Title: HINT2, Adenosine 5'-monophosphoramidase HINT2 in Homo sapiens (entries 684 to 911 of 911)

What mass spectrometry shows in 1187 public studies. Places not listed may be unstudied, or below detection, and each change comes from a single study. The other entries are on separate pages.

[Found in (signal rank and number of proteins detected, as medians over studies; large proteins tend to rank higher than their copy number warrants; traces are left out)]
HFFF2 cells; no. 3900 of 6700 (1 study)
HCCLM3 cells; no. 3700 of 5800 (1 study)
MDA-MB-231-LM2 cells; no. 3600 of 5600 (1 study)
aortic smooth muscle cells; no. 3600 of 5300 (1 study)
fibroblasts (Homo sapiens with Murine respirovirus); no. 4300 of 7300 (1 study)
stem cell-derived cerebral organoids; no. 3800 of 5600 (1 study)
placenta barrier model; no. 4300 of 7000 (1 study)
synovial membrane; no. 4300 of 7000 (1 study)
HFFF-TERT fibroblasts (Homo sapiens with human cytomegalovirus); no. 3900 of 5800 (1 study)
hESC-derived organoids; no. 4400 of 7200 (1 study)
urothelial cells; no. 4500 of 7500 (1 study)
urothelial cells (Homo sapiens with BK polyomavirus); no. 4600 of 7500 (1 study)
D283 Med cells; no. 5200 of 9600 (1 study)
hepatic stellate cells; no. 4400 of 6400 (1 study)
renal proximal tubular epithelial cells; no. 4900 of 7500 (1 study)
renal proximal tubular epithelial cells (Homo sapiens with BK polyomavirus); no. 5000 of 7500 (1 study)
MEL202 R625G-DEG cells; no. 5100 of 7900 (1 study)

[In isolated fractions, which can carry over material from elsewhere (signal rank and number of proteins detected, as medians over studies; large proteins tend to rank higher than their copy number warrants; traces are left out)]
U2OS cells, mitochondrial membranes; no. 110 of 3600 (1 study)
MDA-MB-231 cells, membranes; no. 190 of 4300 (1 study)
K562 cells, mitochondria; no. 210 of 3100 (1 study)
liver, mitochondria; no. 100 of 520 (1 study)
U2OS cells, mitochondria-enriched membranes; no. 310 of 3900 (1 study)
DOK cells, migrasomes; no. 250 of 2300 (1 study)
HEK293T cells, mitochondria; no. 300 of 2800 (3 studies, 100 to 400)
HepG2 cells, mitochondria; no. 280 of 1700 (1 study)
HAP1 cells, mitochondria; no. 360 of 2700 (1 study)
HEK293 cells, mitochondria; no. 430 of 2900 (7 studies, 170 to 1200)
fibroblasts, mitochondria; no. 390 of 2300 (1 study)
hippocampus, lysis buffer extract; no. 550 of 4300 (1 study)
HEK293 cells, nucleoplasm; no. 530 of 3700 (2 studies, 380 to 680)
K562 cells, mitochondria soluble fraction; no. 420 of 2200 (1 study)
IMR-90 cells, soluble fraction; no. 750 of 7100 (1 study)
HCT116 cells, nucleus; no. 690 of 4700 (1 study)
hippocampus, RIPA buffer extract; no. 690 of 4200 (1 study)
MCF7 cells, membrane and organelle fraction; no. 480 of 1800 (1 study)
retina, lysis buffer extract; no. 810 of 4400 (1 study)
glioblastoma cells, mitochondria-associated membranes; no. 1100 of 7500 (1 study)
fibroblasts, mitochondria-enriched membranes; no. 680 of 3100 (1 study)
liver, RIPA-soluble fraction; no. 600 of 2200 (1 study)
liver, low-speed pellet; no. 780 of 3600 (1 study)
umbilical vein endothelial cells, mitochondria (Homo sapiens with Acinetobacter baumannii); no. 690 of 2600 (1 study)
HD-MB03 cells, nucleus; no. 640 of 2200 (1 study)
retina, RIPA buffer extract; no. 970 of 4600 (1 study)
induced pluripotent stem cells, mitochondria-enriched membranes; no. 850 of 3300 (1 study)
engineered vascular tissue, ECM-enriched extract (guanidine); no. 1300 of 7800 (1 study)
engineered vascular tissue, soluble extract; no. 1400 of 8100 (1 study)
umbilical vein endothelial cells, mitochondria; no. 850 of 2900 (1 study)
16HBE14o- cells, microvesicles; no. 1100 of 3800 (1 study)
A549 cells, late endosomes (Homo sapiens with Influenza A virus); no. 1500 of 7200 (1 study)
angular gyrus, sarkosyl-insoluble fraction; no. 1100 of 4000 (1 study)
HEK293 cells, soluble fraction; no. 1200 of 4200 (1 study)
LAPC-4 cells, extracellular vesicles; no. 1500 of 5600 (1 study)
SW480 cells, culture medium; no. 1400 of 5100 (1 study)

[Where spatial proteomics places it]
mitochondrion; U2OS cells, NCI-H2009 cells, Flp-In 293 cells, MRC-5 cells, fibroblasts, HFFF2 cells, liver, HEK293 cells, SGBS adipocytes, THP-1 cells, iNeurons, iPSC-CMs, CFBE41o- cells, A549 cells

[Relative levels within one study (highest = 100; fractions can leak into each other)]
prostate cancer cell lines 100, bone cancer cell lines 86, haematopoietic and lymphoid cancer cell lines 83, pancreas cancer cell lines 75, down to pleura cancer cell lines 34
HCC70 cells 100, HCC1937 cells 59, MCF7 cells 54, BT-549 cells 52, down to HCC1569 cells 31
HCC1937 cells 100, MDA-MB-468 cells 81, HCC2157 cells 60, MDA-MB-453 cells 53, down to SUM185PE cells 47
hepatocytes 100, Kupffer cells 42, hepatic stellate cells 5, liver sinusoidal endothelial cells 3
MM1 cells 100, RS4;11 cells 97, ME-1 cells 77, ML-2 cells 74, down to OCI-AML5 cells 10
A375 cells 100, SK-MEL-3 cells 68, RPMI-7951 cells 66, G-361 cells 42, down to SK-MEL-1 cells 30
NUGC cells 100, MKN cells 25
SNU-387 cells 100, Huh7 cells 88, PLC/PRF/5 cells 75, Hep3B cells 51, down to HLF cells 14
MCF7 cells 100, NCI-H2030 cells 86, K562 cells 83, SK-MEL-2 cells 59, down to BLM cells 37
Panc 10.05 cells 100, AsPC-1 cells 87, HPAC cells 58, PANC-1 cells 47, down to SW1990 cells 28
HepG2 cells 100, GAMG cells 70, LNCaP cells 66, A549 cells 57, down to K562 cells 14
SNU-387 cells 100, Huh7 cells 88, PLC/PRF/5 cells 74, PH5CM-LTb1 cells 52, down to HLF cells 14
NCI-H23 cells culture medium 100, NCI-H1437 cells culture medium 84, NCI-H1975 cells culture medium 47
NBL-S cells 100, SH-SY5Y cells 78, NLF cells 38
GIN28 cells 100, GIN8 cells 61, astrocytes 52, GIN31 cells 47
GIN28 cells membranes 100, GIN31 cells membranes 56, GIN8 cells membranes 45
CaOV3 cells 100, OVSAHO cells 39, IGROV1 cells 37, SK-OV-3 cells 23, down to JHOC-5 cells 8
fractions of neural stem cells: cytosol 100, whole 78, nucleus 24
fractions of MDA-MB-231 cells: motile vesicles 100, blebbisomes 40, large extracellular vesicles 8, small extracellular vesicles 2

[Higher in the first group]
long-term zinc treatment vs untreated, in human 22Rv1 prostate cancer cells: 1.6-fold (n=3)
vemurafenib (24 h) vs untreated, in human A375 melanoma cells: 2.4-fold (n=3)
gefitinib (48 h) vs untreated, both with BCL6 siRNA, in human A431 epidermoid carcinoma cells: 1.3-fold (n=3)
PR8 wild-type influenza A virus infection vs mock, in human A549 cells: 1.8-fold (n=6)
PR8 virus with NS1 F103/M106 infection vs mock, in human A549 cells: 1.7-fold (n=6)
RTCB knockout vs non-targeting control, both pre-treated with interferon alpha, in human A549 lung adenocarcinoma cells pre-treated with interferon alpha: 1.9-fold (n=4)
3D culture vs 2D adherent culture, control shGFP cells, in human A673 Ewing sarcoma cells: 1.5-fold (n=3)
osteogenic induction for 14 days vs growth medium (day 0), mock control cells, in human ASC/TERT1 adipose-derived mesenchymal stem cells carrying an empty vector: 1.5-fold (n=3)
osteogenic induction for 14 days vs growth medium (day 0), control shRNA cells, in human ASC/TERT1 adipose-derived mesenchymal stem cells carrying a control shRNA vector: 1.7-fold (n=3)
24 h after induction vs uninduced, both DMSO vehicle, in chromatin fraction of human BLaER1 cells: 2.2-fold (n=3)
day 25 vs day 0 of differentiation, in human cerebral organoids derived from stem cells: 1.3-fold (n=4)
day 43 vs day 0 of differentiation, in human cerebral organoids derived from stem cells: 1.3-fold (n=4)
Torin vs DMSO, in cultured human cells (FamC set): 1.3-fold (n=4)
Torin vs DMSO, in cultured human cells (FamB set): 1.5-fold (n=4)
STM METTL3 inhibitor vs DMSO, in cultured human cells: 1.4-fold (n=4)
conversion into adipocyte-like cells vs non-converted fibroblasts, in normal human dermal fibroblasts cultured in vitro: 5.1-fold (n=6)
30 days of differentiation vs undifferentiated stem cells, in human neocortex-derived neuroepithelial stem cell cultures: 3.1-fold (n=3)
60 days of differentiation vs undifferentiated stem cells, in human neocortex-derived neuroepithelial stem cell cultures: 4.1-fold (n=3)
90 days of differentiation vs undifferentiated stem cells, in human neocortex-derived neuroepithelial stem cell cultures: 5-fold (n=3)
120 days of differentiation vs undifferentiated stem cells, in human neocortex-derived neuroepithelial stem cell cultures: 5-fold (n=2)
rosiglitazone vs solvent control, in adipocytes differentiated in culture from stromal vascular fraction cells of human subcutaneous adipose tissue: 2.7-fold (n=7)
embryoid bodies vs iPSCs, in embryoid bodies differentiated from human hi12 iPSCs vs human hi12 induced pluripotent stem cells: 1.5-fold (n=3)
UVA irradiation (7 days) vs unirradiated, in primary normal human epidermal keratinocytes (NHEK) expanded in culture: quantified only in UVA 7 d (n=3)
USP18 knockout vs wild type, both treated with IFN, in human HAP1 cells: 2.4-fold (n=3)
MRPS27 knockout vs wild type, in human HEK293 cells: 2.2-fold (n=4)
hypoxia (1% O2, 1 week) vs normoxia (21% O2), in human HEK293 wild-type cells: 1.5-fold (n=3)
DMAC1 knockout vs wild type, in human HEK293T cells: 1.6-fold (n=3)
LYSET knockout vs wild type, in lysosomes purified from human HEK293T cells: 1.7-fold (n=3)
HCMV infection (72 h) vs mock, in ZAP knockout cells, in human HFF-1 foreskin fibroblasts: 1.7-fold (n=4)
narciclasine (24 h) vs DMSO, in human HMC3 microglial cells: 1.7-fold (n=3)
Torin2 (24 h) vs DMSO, in human HMC3 microglial cells: 1.7-fold (n=3)
PHD2 and GSTP1 double knockout vs control, in human HT29 colorectal cancer cells: 2.6-fold (n=3)
MERS-CoV infection (24 h) vs mock, in human Huh7 hepatoma cells: 1.6-fold (n=3)
PHLDA1 silencing vs control shRNA, in human IMR-32 neuroblastoma cells stably transduced with shRNA lentivirus: 1.6-fold (n=5)
Inflachromene (5 days) vs untreated, in proliferative early-passage human IMR90 lung fibroblasts: 2.2-fold (n=3)
induced hepatocytes vs iPSCs, both control, in induced hepatocytes differentiated from human iPSCs in culture vs human induced pluripotent stem cells: 1.8-fold (n=5)
Ngn2-induced neurons (18 days) vs hiPSCs, in human hiPSC-derived Ngn2-induced neurons vs human hiPSCs: 2.2-fold (n=2)
day 2 vs day 0 of neuronal differentiation, in H9 human embryonic stem cells differentiating into induced neurons by NGN2 induction: 1.8-fold (n=2)
day 4 vs day 0 of neuronal differentiation, in H9 human embryonic stem cells differentiating into induced neurons by NGN2 induction: 2.3-fold (n=2)
day 6 vs day 0 of neuronal differentiation, in H9 human embryonic stem cells differentiating into induced neurons by NGN2 induction: 2.9-fold (n=2)
day 8 vs day 0 of neuronal differentiation, in H9 human embryonic stem cells differentiating into induced neurons by NGN2 induction: 2.9-fold (n=2); this study has 2 more such comparisons
9 days of differentiation vs undifferentiated iPSCs, in human iPSC-derived NGN2-induced glial-free excitatory neurons (igNeurons) differentiated from iPSCs: 3.9-fold (n=3)
day 40 neurons vs undifferentiated iPSCs, in human iPSC-derived NGN2-induced glial-free excitatory neurons (igNeurons) differentiated from iPSCs: 2.9-fold (n=3)
day 7 of neuronal induction vs undifferentiated iPSCs, in human iPSC-derived cells carrying doxycycline-inducible NGN2, cultured feeder-free: 3.5-fold (n=3)
day 14 of neuronal induction vs undifferentiated iPSCs, in human iPSC-derived cells carrying doxycycline-inducible NGN2, cultured feeder-free: 3.5-fold (n=3)
day 60 vs day 5 of maturation, wild type, in human iPSC-derived cardiomyocytes: 4.1-fold (n=3)
day 60 vs day 5 of maturation, cTnC D65A mutant, in human iPSC-derived cardiomyocytes: 2.6-fold (n=3)
day 17 of differentiation vs day 0, in human induced pluripotent stem cells differentiated into keratinocytes in culture: 1.6-fold (n=5)
day 7 of neuronal differentiation vs undifferentiated iPSCs, in human KOLF2.1J iPSCs differentiated into neurons in culture: 1.6-fold (n=5)
day 10 of neuronal differentiation vs undifferentiated iPSCs, in human KOLF2.1J iPSCs differentiated into neurons in culture: 3.1-fold (n=5)
day 14 of neuronal differentiation vs undifferentiated iPSCs, in human KOLF2.1J iPSCs differentiated into neurons in culture: 3-fold (n=5)
day 21 of neuronal differentiation vs undifferentiated iPSCs, in human KOLF2.1J iPSCs differentiated into neurons in culture: 2.7-fold (n=5)
day 28 of neuronal differentiation vs undifferentiated iPSCs, in human KOLF2.1J iPSCs differentiated into neurons in culture: 2.4-fold (n=5)
day 1 vs day 0 of doxycycline-induced NGN3 differentiation, in human NGN3-inducible iPSC-derived neurons (NGN3m line) differentiated in culture: 1.6-fold (n=3)
day 3 vs day 0 of doxycycline-induced NGN3 differentiation, in human NGN3-inducible iPSC-derived neurons (NGN3m line) differentiated in culture: 2.9-fold (n=3)
day 5 vs day 0 of doxycycline-induced NGN3 differentiation, in human NGN3-inducible iPSC-derived neurons (NGN3m line) differentiated in culture: 4.1-fold (n=3)
day 4 of differentiation vs day 0 iPSCs, in human Ff-I01 iPSCs differentiated into hepatocyte-like cells in 2D culture: 1.4-fold (n=2)
day 7 of differentiation vs day 0 iPSCs, in human Ff-I01 iPSCs differentiated into hepatocyte-like cells in 2D culture: 2.6-fold (n=3)
day 9 of differentiation vs day 0 iPSCs, in human Ff-I01 iPSCs differentiated into hepatocyte-like cells in 2D culture: 2.1-fold (n=3)
day 11 of differentiation vs day 0 iPSCs, in human Ff-I01 iPSCs differentiated into hepatocyte-like cells in 2D culture: 1.7-fold (n=3); this study has 3 more such comparisons
differentiation day 2 (48 h) vs proliferating myoblasts (day -1), in immortalized human KM155C25 skeletal muscle satellite cells: 1.3-fold (n=3)
differentiation day 3 (72 h) vs proliferating myoblasts (day -1), in immortalized human KM155C25 skeletal muscle satellite cells: 1.3-fold (n=3)
differentiation day 4 (96 h) vs proliferating myoblasts (day -1), in immortalized human KM155C25 skeletal muscle satellite cells: 1.3-fold (n=3)
hepatocellular carcinoma vs intrahepatic cholangiocarcinoma on normal liver, in fresh-frozen tumour tissue from patients with liver or bile duct cancers: 2.3-fold (n=6)
LNCaP prostate cancer cells vs benign RWPE-1 cells, both in MEM, in human LNCaP prostate cancer cells vs human RWPE-1 benign prostate epithelial cells: 2.9-fold (n=3)
compound T (48 h) vs DMSO, in human LNCaP cells: 1.5-fold (n=3)
day 15 of differentiation vs day 0, wild type, in human LUHMES cells differentiated towards neurons in culture: 2.5-fold (n=3)
JPH203 vs untreated, in human MIA PaCa-2 pancreatic cancer cells: 1.3-fold (n=3)
dexamethasone plus spironolactone 10 µM vs solvent control, in human MM1.S multiple myeloma cells: 1.7-fold (n=4)
E14 (1 µM, 18 h) vs DMSO, in human MM.1S multiple myeloma cells: 2.2-fold (n=4)
differentiation medium vs proliferation medium, in immortalized human skeletal muscle cells (7304.1 line) in differentiation medium vs immortalized human skeletal muscle cells (7304.1 line) in proliferation medium: 1.7-fold (n=3)
ALKAL2 with lorlatinib vs ALKAL2 alone, 24 h, in human NB1 neuroblastoma cells: 1.3-fold (n=2)
day 21 neural stem cells vs day 0 iPSCs, in 3D neural stem cell spheroids derived from human SBAD2 iPSCs by neural induction vs human SBAD2 induced pluripotent stem cells: 3.3-fold (n=5)
DOT1L inhibitor plus EZH2 inhibitor vs DMSO, in human OCI-Ly8 diffuse large B cell lymphoma cells: 1.6-fold (n=4)
day 59 duct-like organoids vs day 13 pancreatic progenitors, in pancreatic cells differentiated in vitro from human embryonic stem cell line HUES8: 1.6-fold (n=3)
500 nM brequinar (7 days) vs DMSO, in human PaTu-8902 pancreatic cancer cells: 1.4-fold (n=3)
olaparib plus abiraterone (24 h) vs untreated, in patient-derived organoids from metastatic prostate cancer (line B110L): 1.8-fold (n=2)
STAU1 knockdown vs control, in human RD embryonal rhabdomyosarcoma cells: 1.5-fold (n=3)
day 8 vs day 0 of neuronal induction, 2D culture, in human ReNcell neural stem cells differentiated into neurons: 1.6-fold (n=2)
day 18 vs day 0 of neuronal induction, 2D culture, in human ReNcell neural stem cells differentiated into neurons: 1.4-fold (n=2)
10 µM TBBPS vs DMSO (8 days), in in vitro differentiated human SGBS adipocytes: 1.9-fold (n=4)
differentiated vs undifferentiated, wild type, in human SH-SY5Y neuroblastoma cells: 1.5-fold (n=3)
retinoic acid in 10% FBS for 6 days vs undifferentiated, in human SH-SY5Y neuroblastoma cells: 1.9-fold (n=3)
long-term endurance training vs untrained, in men, in vastus lateralis skeletal muscle of adult men: 1.4-fold (n=9)
long-term endurance training vs untrained, in women, in vastus lateralis skeletal muscle of adult women: 1.3-fold (n=8)
8 days vs 0 min of differentiation, in human pluripotent stem cells differentiating into cerebral organoids: 1.6-fold (n=4)
FB23-2 (8 µM, 24 h) vs DMSO, in patient-derived SU-DIPGXIII diffuse midline glioma cells: 1.9-fold (n=3)
MZ1-resistant vs parental, in human SUM159 breast cancer cells: 2.3-fold (n=4)
oxaliplatin vs untreated, both with scramble siRNA, in human SW620 colorectal cancer cells: 3.3-fold (n=3)
semantic dementia vs non-demented controls, in laser-microdissected grey matter of temporal cortex from human post-mortem brain: 1.9-fold (n=22)
early-onset Alzheimer's disease vs age-matched cognitively unimpaired younger controls, in post-mortem middle temporal lobe grey matter from human donors: 2.2-fold (n=11)
MVA infection (12 h) vs mock-infected (12 h), in PMA-differentiated human THP-1 macrophages: 1.5-fold (n=2)
MVA infection with cytosine arabinoside (12 h) vs mock-infected (12 h), in PMA-differentiated human THP-1 macrophages: 1.5-fold (n=2)
temozolomide for 3 days vs untreated, in human U251 glioblastoma cells under continuous temozolomide treatment: 2.1-fold (n=5)
temozolomide for 6 days vs untreated, in human U251 glioblastoma cells under continuous temozolomide treatment: 2.3-fold (n=5)
temozolomide for 10 days vs untreated, in human U251 glioblastoma cells under continuous temozolomide treatment: 1.9-fold (n=5)
DON vs untreated, in human U937 promonocytic cells: 1.7-fold (n=3)
DON plus prostratin vs untreated, in human U937 promonocytic cells: 1.6-fold (n=3)

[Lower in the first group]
thalidomide-degrader-resistant vs parental, in human A1847 ovarian cancer cells: 1.6-fold (n=4)
EBV infection (2 days) vs uninfected, in primary B cells isolated from human peripheral blood and cultured: 1.7-fold (n=3)
EBV infection (4 days) vs uninfected, in primary B cells isolated from human peripheral blood and cultured: 1.8-fold (n=3)
EBV infection (7 days) vs uninfected, in primary B cells isolated from human peripheral blood and cultured: 1.4-fold (n=3)
EBV infection (14 days) vs uninfected, in primary B cells isolated from human peripheral blood and cultured: 1.6-fold (n=3)
3D culture vs 2D culture, in human C3A hepatocellular carcinoma cells: 1.5-fold (n=3)
hESC-macrophage engraftment vs no macrophages, day 14, in engineered cardiac microtissues from human embryonic stem cell-derived cardiomyocytes and fibroblasts: 1.5-fold (n=9)
colorectal adenocarcinoma vs matched benign colonic mucosa, in colorectal adenocarcinoma tissue of colorectal cancer patients vs colonic mucosa of colorectal cancer patients: 1.6-fold (n=15)
neoplastic parenchyma vs histologically healthy acinar parenchyma, in microdissected parenchymal regions of pancreas from pancreatic ductal adenocarcinoma patients: 2.3-fold (n=9)
BRG1 knockout after 8 months vs early time point, in human HCT116 colorectal cancer cells: 1.6-fold (n=2)
CSC-enriched spheroids in serum-free 3D culture vs adherent parental cells in serum-containing medium, in human HCT116 colorectal cancer cells: 2.9-fold (n=3)
non-peripartum cardiomyopathy vs healthy donors, in left ventricular myocardium of adult women: 1.3-fold (n=4)
ionizing radiation-induced senescence vs proliferating cells, in human hTERT RPE-1 retinal pigment epithelial cells: 2.1-fold (n=4)
passage 0 vs day 17 of differentiation, in human induced pluripotent stem cells differentiated into keratinocytes in culture: 1.6-fold (n=5)
basal-out suspension culture vs Matrigel culture, both in differentiation medium for 6 days, in human jejunal enteroids derived from adult stem cells: 2-fold (n=4)
diabetic kidney disease vs non-diseased kidney, in formalin-fixed paraffin-embedded kidney explant tissue from humans: 1.7-fold (n=5)
hepatocellular carcinoma tumor vs adjacent non-tumor tissue, in liver tissue from patients with hepatocellular carcinoma: 2.4-fold (n=124)
hepatocellular carcinoma tumor vs matched adjacent non-tumor tissue, in liver tissue of hepatocellular carcinoma patients: 1.9-fold (n=8)
lymphocyte-rich hepatocellular carcinoma vs adjacent normal tissue, in formalin-fixed paraffin-embedded liver tissue from patients with hepatocellular carcinoma: 1.9-fold (n=13)
severe alcohol-related hepatitis vs healthy liver, in RIPA-soluble protein fraction of human liver tissue: 2.9-fold (n=11)
alcohol-related cirrhosis vs healthy liver, in RIPA-soluble protein fraction of human liver tissue: 1.6-fold (n=11)
severe alcohol-related hepatitis vs alcohol-related cirrhosis, in RIPA-soluble protein fraction of human liver tissue: 1.7-fold (n=12)
severe alcohol-related hepatitis vs healthy liver, in RIPA-insoluble protein fraction of human liver tissue: 1.7-fold (n=11)
co-culture with neural progenitor cells vs spheroids alone, in human MCF-7 breast cancer cells FACS-sorted from 3D spheroids: 1.6-fold (n=4)
doxycycline-induced CTTN knockdown vs uninduced, in Mel-167 circulating melanoma tumor cell line with doxycycline-inducible CTTN shRNA: 2.4-fold (n=3)
acinar cell carcinoma vs normal, in formalin-fixed paraffin-embedded pancreas tissue from people: 1.9-fold (n=9)
pancreatoblastoma vs normal, in formalin-fixed paraffin-embedded pancreas tissue from people: 3.3-fold (n=9)
pancreatic ductal adenocarcinoma vs normal, in formalin-fixed paraffin-embedded pancreas tissue from people: 3.3-fold (n=9)
PC3 prostate cancer cells vs benign RWPE-1 cells, both in MEM, in human PC3 prostate cancer cells vs human RWPE-1 benign prostate epithelial cells: 1.9-fold (n=3)
48 h after enzymatic dissociation vs undissociated monolayer, in human induced pluripotent stem cell-derived retinal pigment epithelium monolayers: 1.4-fold (n=3)
palbociclib alone (enlarged) vs palbociclib plus Torin1 for 6 days, in human RPE1 cells arrested in G1 with palbociclib: 1.6-fold (n=3)
enlarged cells vs contact-inhibited cells, both in palbociclib for 6 days, in human RPE1 cells arrested in G1 with palbociclib: 1.4-fold (n=3)
SORD neuropathy vs healthy controls, in gastrocnemius muscle biopsies from humans: 3.3-fold (n=3)
7 days after wounding vs 1 day after wounding, in full-thickness skin biopsies from leg wounds of healthy older adults: 1.4-fold (n=14)

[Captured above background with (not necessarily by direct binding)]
hydroxylamine-treated (S-palmitoylated protein enrichment) vs no hydroxylamine control, in acyl-biotin exchange streptavidin pull-downs from human HEK293 cells: quantified only in hydroxylamine (n=4)
anti-TOMM20 antibody vs control IgG, in antibody-guided proximity-labeling pull-downs from human HEK293T cells: 4.9-fold (n=3)
TRIM24 pull-down vs IgG, in RIME pull-downs from human MCF-7 cells: quantified only in MCF-7 TRIM24 (n=4)

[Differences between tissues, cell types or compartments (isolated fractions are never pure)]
late vs early endosomes, infected without amphotericin B, in Homo sapiens A549 cells: 2.3-fold higher (n=3)
primary adipocytes vs stromal vascular fraction, in Homo sapiens: 1.9-fold higher (n=7)
density fraction 4 (endo-lysosomal-enriched EVs) vs fraction 1 (plasma membrane-enriched EVs), in extracellular vesicles isolated by density gradient from postmortem brain tissue of individuals with Alzheimer's disease: 2-fold lower (n=8)
density fraction 7 (mitochondria-enriched EVs) vs fraction 4 (endo-lysosomal-enriched EVs), in extracellular vesicles isolated by density gradient from postmortem brain tissue of individuals with Alzheimer's disease: 1.8-fold higher (n=8)
immune-enriched vs tumor-enriched cellular neighborhood, in archival FFPE triple-negative breast cancer tissue, laser-microdissected cellular neighborhoods: 2.4-fold lower (n=4)
membrane/organelle fraction vs cytosol, resting cells, in Homo sapiens CD4+ T cells: 3.6-fold higher (n=3)
hepatic stellate cells vs hepatocytes, in Homo sapiens: 20-fold lower (n=3)
Huh-7 Lunet hepatoma cells vs HEK293 cells, in Homo sapiens: 1.6-fold higher (n=4)
30,000 g pellet vs 10,000 g pellet, in extracellular vesicles from conditioned medium of human Jurkat cells: 2.6-fold lower (n=3)
100,000 g pellet vs 10,000 g pellet, in extracellular vesicles from conditioned medium of human Jurkat cells: 3.5-fold lower (n=3)
KURAMOCHI vs OVSAHO cells, in Homo sapiens: 2.4-fold lower (n=6)
KURAMOCHI vs CAOV3 cells, in Homo sapiens: 6.3-fold lower (n=6)
liver sinusoidal endothelial cells vs hepatocytes, in Homo sapiens: 32-fold lower (n=3)
MCF-7 vs HEK293 cells, in Homo sapiens: 2-fold higher (n=3)
MoVes vs small EVs, in extracellular vesicles from human MDA-MB-231 breast cancer cells: 51-fold higher (n=3)
nucleus vs whole cell input, in human neural stem cells: 3.3-fold lower (n=4)
nucleus vs cytosol, in human neural stem cells: 4.2-fold lower (n=4)
PC3 vs 22RV1 cells, both vehicle controls in full medium, in Homo sapiens: 5.7-fold lower (n=2)
fast-twitch vs slow-twitch fibers, before training, in Homo sapiens skeletal muscle fibers: 1.5-fold lower (n=5)
white matter vs cortex in control brain, in laser-microdissected formalin-fixed post-mortem human brain tissue: 1.6-fold lower (n=3)